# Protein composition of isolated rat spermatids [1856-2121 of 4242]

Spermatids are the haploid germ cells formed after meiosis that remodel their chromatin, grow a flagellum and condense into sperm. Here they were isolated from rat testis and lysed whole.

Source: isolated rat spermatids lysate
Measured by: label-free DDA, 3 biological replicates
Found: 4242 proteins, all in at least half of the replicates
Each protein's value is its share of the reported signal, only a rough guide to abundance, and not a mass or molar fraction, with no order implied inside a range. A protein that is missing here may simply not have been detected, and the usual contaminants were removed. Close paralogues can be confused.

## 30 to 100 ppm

| gene | protein name |
| --- | --- |
| Acot8 | Acyl-coenzyme A thioesterase 8 |
| Actl7a | Actin-like protein 7A |
| Adgb | Androglobin |
| Agps | Alkyldihydroxyacetonephosphate synthase, peroxisomal |
| Ak3 | GTP:AMP phosphotransferase AK3, mitochondrial |
| Als2cr11 | Amyotrophic lateral sclerosis 2 chromosome region, candidate 11 |
| Anxa2 | Annexin A2 |
| Ap2s1 | AP-2 complex subunit sigma |
| Apba1 | Amyloid-beta A4 precursor protein-binding family A member 1 |
| Appl1 | Adaptor protein, phosphotyrosine-interacting with PH domain and leucine zipper 1 |
| Asb9 | Uncharacterized protein |
| Atad1 | Outer mitochondrial transmembrane helix translocase |
| Atg3 | Ubiquitin-like-conjugating enzyme ATG3 |
| Atg7 | Ubiquitin-like modifier-activating enzyme ATG7 |
| Atl2 | Atlastin GTPase 2 |
| Atp6v1h | ATPase H+-transporting V1 subunit H |
| Calu | Calumenin |
| Ccdc186 | Coiled-coil domain-containing 186 |
| Ccdc47 | PAT complex subunit CCDC47 |
| Ccdc54 | Coiled-coil domain-containing 54 |
| Ccdc6 | Coiled-coil domain-containing 6 |
| Cecr5 | Cat eye syndrome chromosome region, candidate 5 homolog (Human) (Predicted) |
| Cep55 | Centrosomal protein of 55 kDa |
| Ces1d | Carboxylic ester hydrolase |
| Chrac1 | Chromatin accessibility complex 1 |
| Clpx | ATP-dependent clpX-like chaperone, mitochondrial |
| Cluap1 | Clusterin-associated protein 1 |
| Cmpk1 | UMP-CMP kinase |
| Cog2 | Component of oligomeric golgi complex 2 |
| Cog6 | Conserved oligomeric Golgi complex subunit 6 |
| Col3a1 | Collagen alpha-1(III) chain |
| Comt | Catechol O-methyltransferase |
| Coro7 | Coronin |
| Cotl1 | Coactosin-like protein |
| Cpne1 | Copine-1 |
| Cryz | Quinone oxidoreductase |
| Dcaf1 | Uncharacterized protein |
| Ddb1 | DNA damage-binding protein 1 |
| Ddx17 | DEAD (Asp-Glu-Ala-Asp) box polypeptide 17, isoform CRA_a |
| Ddx39b | Spliceosome RNA helicase Ddx39b |
| Ddx6 | DEAD-box helicase 6 |
| Dennd4c | DENN domain-containing 4C |
| Diaph1 | Protein diaphanous homolog 1 |
| Dnaaf3 | Dynein assembly factor 3, axonemal |
| Dnajb3 | DnaJ heat shock protein family (Hsp40) member B3 |
| Dym | Dymeclin |
| Ech1 | Delta(3,5)-Delta(2,4)-dienoyl-CoA isomerase, mitochondrial |
| Echs1 | Enoyl-CoA hydratase, mitochondrial |
| Edf1 | Endothelial differentiation-related factor 1 |
| Eif3d | Eukaryotic translation initiation factor 3 subunit D |
| Emc2 | ER membrane protein complex subunit 2 |
| Eml4 | Echinoderm microtubule-associated protein-like 4 |
| Ephx1 | Epoxide hydrolase 1 |
| Epn2 | Epsin-2 |
| Ermp1 | Endoplasmic reticulum metallopeptidase 1 |
| Ethe1 | ETHE1, persulfide dioxygenase |
| Fam188b | Family with sequence similarity 188, member B |
| Fbxo22 | F-box protein 22 |
| Fdx1 | Adrenodoxin, mitochondrial |
| Fdxr | NADPH:adrenodoxin oxidoreductase, mitochondrial |
| Flnc | Filamin-C |
| Gfpt1 | Glutamine fructose-6-phosphate transaminase 1, isoform CRA_a |
| Gmppb | GDP-mannose pyrophosphorylase B |
| Gnai2 | Guanine nucleotide-binding protein G(i) subunit alpha-2 |
| Gnl2 | Nucleolar GTP-binding protein 2 |
| Gopc | Golgi associated PDZ and coiled-coil motif containing |
| Gosr2 | Golgi SNAP receptor complex member 2 |
| Gsr | Glutathione reductase |
| H1-4 | Histone H1.4 |
| H1-7 | Testis-specific H1 histone |
| H1fx | H1 histone family, member X |
| Hcfc2 | Host cell factor 2 |
| Hdgfl2 | Hepatoma-derived growth factor-related protein 2 |
| Hp1bp3 | Heterochromatin protein 1-binding protein 3 |
| Htt | Huntingtin |
| Il4i1 | Amine oxidase |
| Khdrbs1 | KH domain-containing, RNA-binding, signal transduction-associated protein 1 |
| Klhdc10 | Kelch domain-containing protein 10 |
| Lactb | Lactamase, beta |
| Lcmt1 | Leucine carboxyl methyltransferase 1 |
| Limch1 | LIM and calponin homology domains 1 |
| LOC100911483 | NADH dehydrogenase [ubiquinone] 1 alpha subcomplex subunit 13-like |
| LOC100911847 | 40S ribosomal protein S14-like |
| LOC690206 | RIKEN cDNA 1700013G24 gene like |
| Lrrfip2 | Leucine-rich repeat flightless-interacting protein 2 |
| Lrrn4 | Leucine-rich repeat neuronal 4 |
| Lss | Terpene cyclase/mutase family member |
| Lyar | Cell growth-regulating nucleolar protein |
| Marcks | Myristoylated alanine-rich C-kinase substrate |
| Mcm3 | DNA helicase |
| Mcm4 | DNA helicase |
| Mcm5 | DNA helicase |
| Mdn1 | Midasin AAA ATPase 1 |
| Mprip | Myosin phosphatase Rho-interacting protein |
| Mrpl9 | Large ribosomal subunit protein bL9m |
| Mthfs | 5-formyltetrahydrofolate cyclo-ligase |
| Myh7b | Myosin heavy chain 7B |
| Myo1b | Unconventional myosin-Ib |
| Myo1d | Unconventional myosin-Id |
| ND4 | NADH-ubiquinone oxidoreductase chain 4 |
| Nes | Nestin |
| Nsmce2 | E3 SUMO-protein ligase NSE2 |
| Nup107 | Nuclear pore complex protein Nup107 |
| Nup62 | Nuclear pore glycoprotein p62 |
| Os9 | Protein OS-9 |
| Osgep | tRNA N6-adenosine threonylcarbamoyltransferase |
| Otulin | LOC64038 protein |
| Pacsin2 | Protein kinase C and casein kinase substrate in neurons 2 protein |
| Paf1 | RNA polymerase II-associated factor 1 homolog |
| Pam16 | Presequence translocase-associated motor 16 homolog |
| Parp1 | Poly [ADP-ribose] polymerase 1 |
| Pea15 | Astrocytic phosphoprotein PEA-15 |
| Pex1 | Peroxisomal biogenesis factor 1 |
| Pgam1 | Phosphoglycerate mutase 1 |
| Pi4ka | Phosphatidylinositol 4-kinase alpha |
| Pigt | Phosphatidylinositol glycan anchor biosynthesis, class T |
| Pik3c3 | Phosphatidylinositol 3-kinase catalytic subunit type 3 |
| Pithd1 | PITH domain-containing 1 |
| Plekha5 | Pleckstrin homology domain-containing A5 |
| Poldip2 | DNA polymerase delta-interacting protein 2 |
| Ppif | Peptidyl-prolyl cis-trans isomerase F, mitochondrial |
| Ppm1a | Protein phosphatase 1A |
| Ppp4r2 | Ppp4r2 protein |
| Ppp4r3b | Protein phosphatase 4, regulatory subunit 3B |
| Ppt1 | Palmitoyl-protein thioesterase 1 |
| Prpf6 | Pre-mRNA-processing factor 6 |
| Prss21 | Eosinophil serine protease-1 |
| Ptpn20 | Tyrosine-protein phosphatase non-receptor type 20 |
| Pura | Transcriptional activator protein Pur-alpha |
| Rab13 | Ras-related protein Rab-13 |
| Rad50 | DNA repair protein RAD50 |
| Ralgapb | Ral GTPase-activating protein subunit beta |
| Ralgps2 | Ral GEF with PH domain and SH3-binding motif 2 |
| Ranbp10 | RAN-binding protein 10 |
| Rbm27 | RNA-binding motif protein 27 |
| Rcc2 | Regulator of chromosome condensation 2 |
| Rela | Transcription factor p65 |
| RGD1560334_predicted | Similar to Myosin light chain 1 slow a (Predicted) |
| Rheb | GTP-binding protein Rheb |
| Rmdn3 | Regulator of microtubule dynamics protein 3 |
| Sars2 | Seryl-tRNA synthetase 2 (Predicted) |
| Scp2 | RCG50466, isoform CRA_a |
| Sec24c | SEC24 homolog C, COPII coat complex component |
| Sept14 | Septin 14 |
| Sept5 | Platelet glycoprotein Ib beta chain |
| Sf3a2 | Splicing factor 3A subunit 2 |
| Sin3a | SIN3 transcription regulator family member A |
| Slc25a5 | ADP/ATP translocase 2 |
| Smc1b | Structural maintenance of chromosomes protein |
| Smg6 | SMG6 nonsense mediated mRNA decay factor |
| Snd1 | Staphylococcal nuclease domain-containing protein 1 |
| Snrpa1 | Small nuclear ribonucleoprotein polypeptide A' |
| Snrpd2 | Small nuclear ribonucleoprotein Sm D2 |
| Spaca9 | Sperm acrosome-associated protein 9 |
| Spag17 | Sperm-associated antigen 17 |
| Spag9 | Sperm-associated antigen 9 |
| Spata9 | Spermatogenesis associated 9 (Predicted), isoform CRA_a |
| Sptan1 | Spectrin alpha chain, non-erythrocytic 1 |
| Srp68 | Signal recognition particle subunit SRP68 |
| Stxbp1 | Syntaxin-binding protein 1 |
| Sumo2 | Small ubiquitin-related modifier |
| Synrg | Synergin gamma |
| Taf6 | Transcription initiation factor TFIID subunit 6 |
| Tamm41 | Phosphatidate cytidylyltransferase, mitochondrial |
| Tcte1 | T-complex-associated testis expressed 1 (Predicted) |
| Tdrp | LOC498662 protein |
| Tex9 | RCG56676, isoform CRA_b |
| Tmem14c | RCG44002, isoform CRA_a |
| Tmod1 | Tropomodulin 1 |
| Tomm22 | Mitochondrial import receptor subunit TOM22 homolog |
| Top1 | DNA topoisomerase 1 |
| Tra2b | Transformer-2 protein homolog beta |
| Ttll10 | Protein polyglycylase TTLL10 |
| Txn | Thioredoxin |
| Txndc5 | Thioredoxin domain-containing protein 5 |
| Txndc9 | Thioredoxin domain containing 9 |
| Txnrd2 | Thioredoxin reductase 2, isoform CRA_a |
| Ubap2 | Ubiquitin-associated protein 2 |
| Ube2d2 | Ubiquitin-conjugating enzyme E2 D2 |
| Ubr5 | E3 ubiquitin-protein ligase UBR5 |
| Unc119b | Malectin |
| Uqcrq | Cytochrome b-c1 complex subunit 8 |
| Use1 | Use1 protein |
| Vps29 | Vacuolar protein sorting-associated protein 29 |
| Vps4b | Vacuolar protein sorting 4 homolog B |
| Wdr63 | WD repeat domain 63 |
| Wdr70 | WD repeat-containing protein 70 |
| Wdr92 | RCG23253, isoform CRA_a |
| Xpnpep3 | Probable Xaa-Pro aminopeptidase 3 |
| Yipf4 | Protein YIPF4 |
| Yrdc | Threonylcarbamoyl-AMP synthase |
| Zc3h14 | Zinc finger CCCH domain-containing protein 14 |
| Zfp541 | Zinc finger protein 541 |
| Zfp638 | Zinc finger protein 638 |

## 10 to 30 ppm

| gene | name |
| --- | --- |
| Acp2 | Lysosomal acid phosphatase |
| Adnp | Activity-dependent neuroprotector homeobox protein |
| Atp5mf | ATP synthase F(0) complex subunit f, mitochondrial |
| Bbs1 | Bardet-Biedl syndrome 1 |
| Bccip | BRCA2 and CDKN1A-interacting protein |
| Bpnt2 | Golgi-resident adenosine 3',5'-bisphosphate 3'-phosphatase |
| CA123_RAT | UPF0587 protein C1orf123 homolog |
| Ccdc40 | Coiled-coil domain-containing 40 |
| Clip1 | CAP-Gly domain-containing linker protein 1 |
| Coasy | Coenzyme A synthase |
| Cpsf3 | Cleavage and polyadenylation specificity factor 3, isoform CRA_a |
| Ctps1 | CTP synthase |
| Cutc | CutC copper transporter |
| Dnm1 | Dynamin-1 |
| Dynll2 | Dynein light chain 2, cytoplasmic |
| Eif5a | Eukaryotic translation initiation factor 5A-1 |
| Enoph1 | Enolase-phosphatase E1 |
| Esyt1 | Extended synaptotagmin-1 |
| Fgfr1op | FGFR1 oncogene partner |
| G3bp1 | G3BP stress granule assembly factor 1 |
| Gbas | Glioblastoma amplified sequence |
| Gcc2 | GRIP and coiled-coil domain-containing protein 2 |
| Glb1 | Beta-galactosidase |
| Glt8d1 | Glycosyltransferase 8 domain-containing protein 1 |
| Hnrnph3 | Heterogeneous nuclear ribonucleoprotein H3 |
| Idh2 | Isocitrate dehydrogenase [NADP], mitochondrial |
| Inpp5a | Inositol polyphosphate-5-phosphatase A |
| Kyat1 | Cysteine conjugate-beta lyase 1, isoform CRA_a |
| Lmf1 | Lipase maturation factor |
| LOC100912599 | NADH dehydrogenase [ubiquinone] iron-sulfur protein 6, mitochondrial |
| LOC103692171 | Glucosidase 1 |
| LOC679894 | Similar to THO complex subunit 2 (Tho2) |
| Mapk9 | Mitogen-activated protein kinase |
| Mcam | Cell surface glycoprotein MUC18 |
| Mrps36 | Mitochondrial ribosomal protein S36 |
| Mtr | 5-methyltetrahydrofolate-homocysteine methyltransferase, isoform CRA_b |
| Nit2 | Omega-amidase NIT2 |
| Nono | Non-POU domain-containing octamer-binding protein |
| Nudcd3 | Nudcd3 protein |
| Oat | Ornithine aminotransferase, mitochondrial |
| Pabpn1 | Poly(A) binding protein, nuclear 1, isoform CRA_a |
| Pask | PAS domain containing serine/threonine kinase |
| Pck2 | Pck2 protein |
| Phospho2 | Pyridoxal phosphate phosphatase PHOSPHO2 |
| Plin3 | Perilipin |
| Prkra | Interferon-inducible double-stranded RNA-dependent protein kinase activator A |
| Prmt1 | Protein arginine N-methyltransferase 1 |
| Psme2 | Proteasome activator complex subunit 2 |
| Ptpdc1 | Protein tyrosine phosphatase domain-containing 1 |
| Pttg1 | Pituitary tumor-transforming 1, isoform CRA_b |
| Rbm15 | RCG28930, isoform CRA_b |
| RGD1304704 | RNA transcription, translation and transport factor protein |
| RGD1305350 | Similar to RIKEN cDNA 2510039O18 |
| RGD1311703 | Similar to sid2057p |
| Sbno1 | Protein strawberry notch homolog 1 |
| Scfd2 | Sec1 family domain-containing 2 |
| Sf3a3 | Splicing factor 3a, subunit 3 |
| Siae | Sialate O-acetylesterase |
| Slc25a24 | Mitochondrial adenyl nucleotide antiporter SLC25A24 |
| Smad2 | Mothers against decapentaplegic homolog 2 |
| Snapin | SNARE-associated protein Snapin |
| Spata18 | Mitochondria-eating protein |
| Spata21 | Spermatogenesis-associated protein 21 |
| Terf2ip | Telomeric repeat-binding factor 2-interacting protein 1 |
| Tex14 | Inactive serine/threonine-protein kinase TEX14 |
| Ttc8 | Uncharacterized protein |
| U2af2 | Similar to U2 (RNU2) small nuclear RNA auxiliary factor 2 isoform b |
| Ube2j1 | Ubiquitin-conjugating enzyme E2, J1 |
| Uggt1 | UDP-glucose:glycoprotein glucosyltransferase 1 |
| Uimc1 | BRCA1-A complex subunit RAP80 |
| Wdr5 | WD repeat-containing protein 5 |
| Zmpste24 | Zinc metallopeptidase STE24 |